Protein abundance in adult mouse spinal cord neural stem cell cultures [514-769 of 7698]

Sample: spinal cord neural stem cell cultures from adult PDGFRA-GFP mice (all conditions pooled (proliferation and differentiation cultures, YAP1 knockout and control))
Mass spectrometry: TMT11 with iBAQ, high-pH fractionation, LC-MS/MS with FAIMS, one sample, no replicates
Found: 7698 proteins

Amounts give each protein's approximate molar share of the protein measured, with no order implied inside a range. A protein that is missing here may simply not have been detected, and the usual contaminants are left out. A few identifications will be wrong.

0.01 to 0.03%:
Gene name	Accession	Description
Aacs	Q9D2R0	Acetoacetyl-CoA synthetase
Aars1	Q8BGQ7	Alanine--tRNA ligase, cytoplasmic
Abcd3	P55096	ATP-binding cassette sub-family D member 3
Acadm	P45952	Medium-chain specific acyl-CoA dehydrogenase, mitochondrial
Acads	Q07417	Short-chain specific acyl-CoA dehydrogenase, mitochondrial
Acot1	O55137	Acyl-coenzyme A thioesterase 1
Acot13	Q9CQR4	Acyl-coenzyme A thioesterase 13
Acox1	Q9R0H0	Peroxisomal acyl-coenzyme A oxidase 1
Acyp2	P56375	Acylphosphatase-2
Adprh	P54923	ADP-ribosylhydrolase ARH1
Agpat3	Q9D517	1-acyl-sn-glycerol-3-phosphate acyltransferase gamma
Ahcyl1	Q80SW1	S-adenosylhomocysteine hydrolase-like protein 1
Ak2	Q9WTP6	Adenylate kinase 2, mitochondrial
Akr1a1	Q9JII6	Aldo-keto reductase family 1 member A1
Akr1b10	G5E895	aldose reductase
Aldh6a1	Q9EQ20	Methylmalonate-semialdehyde/malonate-semialdehyde dehydrogenase [acylating], mitochondrial
Anxa2	P07356	Annexin A2
Ap2a1	P17426	AP-2 complex subunit alpha-1
Ap2b1	Q9DBG3	AP-2 complex subunit beta
Apex1	P28352	DNA repair nuclease/redox regulator APEX1
Api5	O35841	Apoptosis inhibitor 5
Arcn1	Q5XJY5	Coatomer subunit delta
Arpc1b	Q9WV32	Actin-related protein 2/3 complex subunit 1B
Asrgl1	Q8C0M9	Isoaspartyl peptidase/L-asparaginase
Atic	Q9CWJ9	Bifunctional purine biosynthesis protein ATIC
Atp1b3	P97370	Sodium/potassium-transporting ATPase subunit beta-3
Atp2a2	O55143	Sarcoplasmic/endoplasmic reticulum calcium ATPase 2
Atp5pf	P97450	ATP synthase peripheral stalk subunit F6, mitochondrial
Atp6v1a	P50516	V-type proton ATPase catalytic subunit A
Atp6v1b2	P62814	V-type proton ATPase subunit B, brain isoform
Atp6v1c1	Q9Z1G3	V-type proton ATPase subunit C 1
Atp6v1e1	P50518	V-type proton ATPase subunit E 1
Basp1	Q91XV3	Brain acid soluble protein 1
Bcap31	Q61335	B-cell receptor-associated protein 31
Bri3bp	Q8BXV2	BRI3-binding protein
Bub3	Q9WVA3	Mitotic checkpoint protein BUB3
Bzw2	Q91VK1	eIF5-mimic protein 1
Cab39	Q06138	Calcium-binding protein 39
Cand1	Q6ZQ38	Cullin-associated NEDD8-dissociated protein 1
Canx	P35564	Calnexin
Cap1	P40124	Adenylyl cyclase-associated protein 1
Capns1	O88456	Calpain small subunit 1
Caprin1	Q60865	Caprin-1
Casp3	P70677	Caspase-3
Cbr1	P48758	Carbonyl reductase [NADPH] 1
Cbr3	Q8K354	Carbonyl reductase [NADPH] 3
Cd81	P35762	CD81 antigen
Cdc42	P60766	Cell division control protein 42 homolog
Cdv3	Q4VAA2	Protein CDV3
Cfdp1	O88271	Craniofacial development protein 1
Chchd3	Q9CRB9	MICOS complex subunit Mic19
Cmtm6	Q9CZ69	CKLF-like MARVEL transmembrane domain-containing protein 6
Cnbp	P53996	CCHC-type zinc finger nucleic acid binding protein
Cnp	P16330	2',3'-cyclic-nucleotide 3'-phosphodiesterase
Cox5a	P12787	Cytochrome c oxidase subunit 5A, mitochondrial
Cox5b	P19536	Cytochrome c oxidase subunit 5B, mitochondrial
Cox7c	P17665	Cytochrome c oxidase subunit 7C, mitochondrial
Cyb5b	Q9CQX2	Cytochrome b5 type B
Cyp51a1	Q8K0C4	Lanosterol 14-alpha demethylase
Czib	Q8BHG2	CXXC motif containing zinc binding protein
Ddb1	Q3U1J4	DNA damage-binding protein 1
Ddx1	Q91VR5	ATP-dependent RNA helicase DDX1
Ddx17	Q501J6	Probable ATP-dependent RNA helicase DDX17
Ddx3x/D1Pas1	Q62167	ATP-dependent RNA helicase DDX3X
Dek	Q7TNV0	Protein DEK
Dhfr	P00375	Dihydrofolate reductase
Dhrs1	Q99L04	Dehydrogenase/reductase SDR family member 1
Dhrs4	Q99LB2	Dehydrogenase/reductase SDR family member 4
Dhx15	O35286	ATP-dependent RNA helicase DHX15
Dlat	Q8BMF4	Dihydrolipoyllysine-residue acetyltransferase component of pyruvate dehydrogenase complex, mitochondrial
Dnajc8	Q6NZB0	DnaJ homolog subfamily C member 8
Dpysl3	Q62188	Dihydropyrimidinase-related protein 3
Dync1h1	Q9JHU4	Cytoplasmic dynein 1 heavy chain 1
Dynll2	Q9D0M5	Dynein light chain 2, cytoplasmic
Dynlrb1	P62627	Dynein light chain roadblock-type 1
Ech1	O35459	Delta(3,5)-Delta(2,4)-dienoyl-CoA isomerase, mitochondrial
Echdc1	Q9D9V3	Ethylmalonyl-CoA decarboxylase
Eif1a	Q60872	Eukaryotic translation initiation factor 1A
Eif2s2	Q99L45	Eukaryotic translation initiation factor 2 subunit 2
Eif3a	P23116	Eukaryotic translation initiation factor 3 subunit A
Eif3b	Q8JZQ9	Eukaryotic translation initiation factor 3 subunit B
Eif3c	Q8R1B4	Eukaryotic translation initiation factor 3 subunit C
Eif3e	P60229	Eukaryotic translation initiation factor 3 subunit E
Eif3i	Q9QZD9	Eukaryotic translation initiation factor 3 subunit I
Eif3l	Q8QZY1	Eukaryotic translation initiation factor 3 subunit L
Erp29	P57759	Endoplasmic reticulum resident protein 29
Etf1	Q8BWY3	Eukaryotic peptide chain release factor subunit 1
Ewsr1	Q61545	RNA-binding protein EWS
Ezr	P26040	Ezrin
Farsa	Q8C0C7	Phenylalanine--tRNA ligase alpha subunit
Farsb	Q9WUA2	Phenylalanine--tRNA ligase beta subunit
Fen1	P39749	Flap endonuclease 1
Fh	P97807	Fumarate hydratase, mitochondrial
Fubp3	A2AJ72	Far upstream element (FUSE) binding protein 3
G6pdx	Q00612	Glucose-6-phosphate 1-dehydrogenase X
Gabarap	Q9DCD6	Gamma-aminobutyric acid receptor-associated protein
Gars1	Q9CZD3	Glycine--tRNA ligase
Gatd3	Q9D172	Glutamine amidotransferase-like class 1 domain-containing protein 3, mitochondrial
Gatm	Q9D964	Glycine amidinotransferase, mitochondrial
Got1	P05201	Aspartate aminotransferase, cytoplasmic
Gps1	Q99LD4	COP9 signalosome complex subunit 1
Grpel1	Q99LP6	GrpE protein homolog 1, mitochondrial
H1f10	A0A991ENW0	H1.10 linker histone
H2ax	P27661	Histone H2AX
Hadhb	Q99JY0	Trifunctional enzyme subunit beta, mitochondrial
Hars1	Q61035	Histidine--tRNA ligase, cytoplasmic
Hip1	Q8VD75	Huntingtin-interacting protein 1
Hk1	P17710	Hexokinase-1
Hnrnpa1	P49312	Heterogeneous nuclear ribonucleoprotein A1
Hnrnpf	Q9Z2X1	Heterogeneous nuclear ribonucleoprotein F
Hnrnpl	Q8R081	Heterogeneous nuclear ribonucleoprotein L
Hras	Q61411	GTPase HRas
Iars1	Q8BU30	Isoleucine--tRNA ligase, cytoplasmic
Idh3b	Q91VA7	Isocitrate dehydrogenase
Impa1	O55023	Inositol monophosphatase 1
Ivd	Q9JHI5	Isovaleryl-CoA dehydrogenase, mitochondrial
Jpt1	P97825	Jupiter microtubule associated homolog 1
Kctd12	Q6WVG3	BTB/POZ domain-containing protein KCTD12
Lbr	Q3U9G9	Delta(14)-sterol reductase LBR
Lman1	Q9D0F3	Protein ERGIC-53
Lxn	P70202	Latexin
Map2	P20357	Microtubule-associated protein 2
Map2k1	P31938	Dual specificity mitogen-activated protein kinase kinase 1
Mcm5	P49718	DNA replication licensing factor MCM5
Me1	P06801	NADP-dependent malic enzyme
Mest	Q07646	Mesoderm-specific transcript protein
Mfge8	P21956	Lactadherin
Mideas	E9Q2I4	Mitotic deacetylase associated SANT domain protein
Mpdu1	Q9R0Q9	Mannose-P-dolichol utilization defect 1 protein
Mt2	P02798	Metallothionein-2
Mtap	Q9CQ65	S-methyl-5'-thioadenosine phosphorylase
Mtpn	P62774	Myotrophin
Mydgf	Q9CPT4	Myeloid-derived growth factor
Ndufa2	Q9CQ75	NADH dehydrogenase [ubiquinone] 1 alpha subcomplex subunit 2
Ndufa5	Q9CPP6	NADH dehydrogenase [ubiquinone] 1 alpha subcomplex subunit 5
Ndufa7	Q9Z1P6	NADH dehydrogenase [ubiquinone] 1 alpha subcomplex subunit 7
Ndufb11	O09111	NADH dehydrogenase [ubiquinone] 1 beta subcomplex subunit 11, mitochondrial
Ndufb6	Q3UIU2	NADH dehydrogenase [ubiquinone] 1 beta subcomplex subunit 6
Ndufs1	Q91VD9	NADH-ubiquinone oxidoreductase 75 kDa subunit, mitochondrial
Ndufs2	Q91WD5	NADH dehydrogenase [ubiquinone] iron-sulfur protein 2, mitochondrial
Ndufv1	Q91YT0	NADH dehydrogenase [ubiquinone] flavoprotein 1, mitochondrial
Nes	Q6P5H2	Nestin
Ngly1	Q9JI78	Peptide-N(4)-(N-acetyl-beta-glucosaminyl)asparagine amidase
Nsdhl	Q9R1J0	Sterol-4-alpha-carboxylate 3-dehydrogenase, decarboxylating
Nucb1	Q02819	Nucleobindin-1
Nup205	B9EJ54	Nucleoporin 205
Nutf2	P61971	Nuclear transport factor 2
Ola1	Q9CZ30	Obg-like ATPase 1
Olig2	Q9EQW6	Oligodendrocyte transcription factor 2
Otub1	Q7TQI3	Ubiquitin thioesterase OTUB1
Pak2	Q8CIN4	Serine/threonine-protein kinase PAK 2
Pbdc1	Q9D0B6	Protein PBDC1
Pcnp	Q6P8I4	PEST proteolytic signal-containing nuclear protein
Pdlim5	Q8CI51	PDZ and LIM domain protein 5
Pfdn4	Q3UWL8	Prefoldin subunit 4
Pfn2	Q9JJV2	Profilin-2
Pgam1	Q9DBJ1	Phosphoglycerate mutase 1
Pggt1b	Q8BUY9	Geranylgeranyl transferase type-1 subunit beta
Pgls	Q9CQ60	6-phosphogluconolactonase
Pgrmc1	O55022	Membrane-associated progesterone receptor component 1
Phf5a	P83870	PHD finger-like domain-containing protein 5A
Phyh	O35386	Phytanoyl-CoA dioxygenase, peroxisomal
Pmvk	Q9D1G2	Phosphomevalonate kinase
Ppic	P30412	Peptidyl-prolyl cis-trans isomerase C
Ppid	Q9CR16	Peptidyl-prolyl cis-trans isomerase D
Ppp1ca	P62137	Serine/threonine-protein phosphatase PP1-alpha catalytic subunit
Ppp1r7	Q3UM45	Protein phosphatase 1 regulatory subunit 7
Praf2	Q9JIG8	PRA1 family protein 2
Prkaca	P05132	cAMP-dependent protein kinase catalytic subunit alpha
Prkar1a	Q9DBC7	cAMP-dependent protein kinase type I-alpha regulatory subunit
Prmt1	Q9JIF0	Protein arginine N-methyltransferase 1
Psap	Q61207	Prosaposin
Psma7	Q9Z2U0	Proteasome subunit alpha type-7
Psmb3	Q9R1P1	Proteasome subunit beta type-3
Psmc2	P46471	26S proteasome regulatory subunit 7
Psmc3	O88685	26S proteasome regulatory subunit 6A
Psmd12	Q9D8W5	26S proteasome non-ATPase regulatory subunit 12
Psmd13	Q9WVJ2	26S proteasome non-ATPase regulatory subunit 13
Psmd2	Q8VDM4	26S proteasome non-ATPase regulatory subunit 2
Ptpa	P58389	Serine/threonine-protein phosphatase 2A activator
Pygb	Q8CI94	Glycogen phosphorylase, brain form
Rab14	Q91V41	Ras-related protein Rab-14
Rab18	P35293	Ras-related protein Rab-18
Rab31	Q921E2	Ras-related protein Rab-31
Rab8a	P55258	Ras-related protein Rab-8A
Ralgapa1	Q6GYP7	Ral GTPase-activating protein subunit alpha-1
Rbm14	Q8C2Q3	RNA-binding protein 14
Rbmxl1	Q91VM5	RNA binding motif protein, X-linked-like-1
Rbx1	P62878	E3 ubiquitin-protein ligase RBX1
Rheb	Q921J2	GTP-binding protein Rheb
Rhog	P84096	Rho-related GTP-binding protein RhoG
Rpl19	P84099	Large ribosomal subunit protein eL19
Rpl37	Q9D823	Large ribosomal subunit protein eL37
Rpl9	P51410	Large ribosomal subunit protein uL6
Rpn1	Q91YQ5	Dolichyl-diphosphooligosaccharide--protein glycosyltransferase subunit 1
Rpn2	Q9DBG6	Dolichyl-diphosphooligosaccharide--protein glycosyltransferase subunit 2
Rps26	P62855	Small ribosomal subunit protein eS26
Ruvbl2	Q9WTM5	RuvB-like 2
S100a11	P50543	Protein S100-A11
Samm50	Q8BGH2	Sorting and assembly machinery component 50 homolog
Sars1	P26638	Serine--tRNA ligase, cytoplasmic
Sbds	P70122	Ribosome maturation protein SBDS
Scamp5	Q9JKD3	Secretory carrier-associated membrane protein 5
Sepsecs	Q6P6M7	O-phosphoseryl-tRNA(Sec) selenium transferase
Septin7	O55131	Septin-7
Serbp1	Q9CY58	SERPINE1 mRNA-binding protein 1
Sf3b3	Q921M3	Splicing factor 3B subunit 3
Sfxn3	Q91V61	Sideroflexin-3
Sgta	Q8BJU0	Small glutamine-rich tetratricopeptide repeat-containing protein alpha
Slc25a12	Q8BH59	Electrogenic aspartate/glutamate antiporter SLC25A12, mitochondrial
Slc3a2	P10852	Amino acid transporter heavy chain SLC3A2
Slc6a11	P31650	Sodium- and chloride-dependent GABA transporter 3
Snrpa1	P57784	U2 small nuclear ribonucleoprotein A'
Spr	Q64105	Sepiapterin reductase
Sri	Q6P069	Sorcin
Ssr4	Q62186	Translocon-associated protein subunit delta
Strap	Q9Z1Z2	Serine-threonine kinase receptor-associated protein
Stt3a	P46978	Dolichyl-diphosphooligosaccharide--protein glycosyltransferase subunit STT3A
Sucla2	Q9Z2I9	Succinate--CoA ligase [ADP-forming] subunit beta, mitochondrial
Suclg1	Q9WUM5	Succinate--CoA ligase [ADP/GDP-forming] subunit alpha, mitochondrial
Suclg2	Q9Z2I8	Succinate--CoA ligase [GDP-forming] subunit beta, mitochondrial
Tango2	P54797	Transport and Golgi organization 2 homolog
Tbcb	Q9D1E6	Tubulin-folding cofactor B
Tcea1	P10711	Transcription elongation factor A protein 1
Tecr	Q9CY27	Very-long-chain enoyl-CoA reductase
Tfg	Q9Z1A1	TFG protein
Tial1	P70318	Nucleolysin TIAR
Tmed4	Q8R1V4	Transmembrane emp24 domain-containing protein 4
Tmed9	Q99KF1	Transmembrane emp24 domain-containing protein 9
Tmem11	Q8BK08	Transmembrane protein 11, mitochondrial
Tmem33	Q9CR67	Transmembrane protein 33
Tmx3	Q8BXZ1	Protein disulfide-isomerase TMX3
Tnpo1	Q8BFY9	Transportin-1
Tomm7	Q9D173	Mitochondrial import receptor subunit TOM7 homolog
Tomm70	Q9CZW5	Mitochondrial import receptor subunit TOM70
Tprg1l	Q9DBS2	Tumor protein p63-regulated gene 1-like protein
Trappc3	O55013	Trafficking protein particle complex subunit 3
Tsn	Q62348	Translin
Ttc8	Q8VD72	Tetratricopeptide repeat protein 8
Tubb2a	Q7TMM9	Tubulin beta-2A chain
Txndc12	Q9CQU0	Thioredoxin domain-containing protein 12
Uba2	Q9Z1F9	SUMO-activating enzyme subunit 2
Ube2k	P61087	Ubiquitin-conjugating enzyme E2 K
Uchl1	Q9R0P9	Ubiquitin carboxyl-terminal hydrolase isozyme L1
Ufm1	P61961	Ubiquitin-fold modifier 1
Uqcrfs1	Q9CR68	Cytochrome b-c1 complex subunit Rieske, mitochondrial
Uqcrh	P99028	Cytochrome b-c1 complex subunit 6, mitochondrial
Usb1	Q91W78	U6 snRNA phosphodiesterase 1
Vapa	Q9WV55	Vesicle-associated membrane protein-associated protein A
Vcl	Q64727	Vinculin
Vkorc1	Q9CRC0	Vitamin K epoxide reductase complex subunit 1
Xpo1	Q6P5F9	Exportin-1
Yars1	Q91WQ3	Tyrosine--tRNA ligase, cytoplasmic
Ykt6	Q9CQW1	Synaptobrevin homolog YKT6
Ywhah	P68510	14-3-3 protein eta
Ywhaq	P68254	14-3-3 protein theta